# Clbn – Ribosome quality control complex subunit NEMF homolog, Drosophila melanogaster

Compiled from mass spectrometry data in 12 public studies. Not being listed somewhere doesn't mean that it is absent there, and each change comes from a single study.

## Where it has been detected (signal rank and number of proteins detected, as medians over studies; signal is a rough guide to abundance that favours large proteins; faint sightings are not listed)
S2R+ cells: rank 580 of 4200 (1 study)
preblastoderm embryo extract: rank 1200 of 2500 (1 study)
larva: rank 2500 of 5100 (2 studies, 2100 to 2900)
testis: rank 2800 of 5700 (1 study)
prepupa: rank 3100 of 6900 (1 study)
whole body: rank 3000 of 4900 (2 studies, 2100 to 3900)
head: rank 3700 of 5800 (2 studies, 3600 to 3900)

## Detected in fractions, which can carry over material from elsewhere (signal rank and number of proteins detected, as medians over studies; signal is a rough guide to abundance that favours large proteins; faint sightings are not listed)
L2-4 cells, chromatin: rank 440 of 3400 (1 study)

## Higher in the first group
RpS3 heterozygous mutant vs wild type [wing imaginal discs of third-instar larvae of Drosophila melanogaster]: 1.7-fold (n=3)

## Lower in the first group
additional heterozygous Xrp1 M2-73 mutation vs RpS3 heterozygous mutant alone [wing imaginal discs of third-instar larvae of Drosophila melanogaster]: 1.5-fold (n=3)

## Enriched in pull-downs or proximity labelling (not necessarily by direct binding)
Golgi Mgat2-TurboID vs lacZ without TurboID [NeutrAvidin pull-downs of biotinylated proteins from fat body of Drosophila melanogaster larvae 6 h after wing imaginal disc ablation]: 2.5-fold (n=3)
Golgi Mgat2-TurboID vs lacZ without TurboID [NeutrAvidin pull-downs of biotinylated proteins from fat body of Drosophila melanogaster larvae 0 h after wing imaginal disc ablation]: 3.9-fold (n=3)
cytosolic V5-TurboID vs lacZ without TurboID [NeutrAvidin pull-downs of biotinylated proteins from fat body of Drosophila melanogaster larvae 0 h after wing imaginal disc ablation]: 12-fold (n=3)
Golgi Mgat2-TurboID vs lacZ without TurboID [NeutrAvidin pull-downs of biotinylated proteins from fat body of non-ablated Drosophila melanogaster larvae, sampled at the 0 h time point]: 3.7-fold (n=3); this study has 2 more such comparisons
Cmb:GFP with GFP nanobody-TurboID vs flies without Cmb:GFP [streptavidin pull-downs from testes lysates of Drosophila expressing GFP nanobody-TurboID]: 2.3-fold (n=3)